**Mitochondrial pyruvate carrier (mpc2) in Danio rerio [Q6IQT9]**

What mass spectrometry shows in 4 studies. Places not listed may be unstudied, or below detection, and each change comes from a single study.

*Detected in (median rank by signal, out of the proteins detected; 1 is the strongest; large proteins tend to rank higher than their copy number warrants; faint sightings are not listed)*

• ventricle; no. 620 of 5000 (1 study)
• atrium; no. 980 of 5300 (1 study)
• heart; no. 540 of 1200 (1 study)
• larval trunk; no. 1700 of 5700 (1 study)
• endothelial cells; no. 1100 of 2000 (1 study)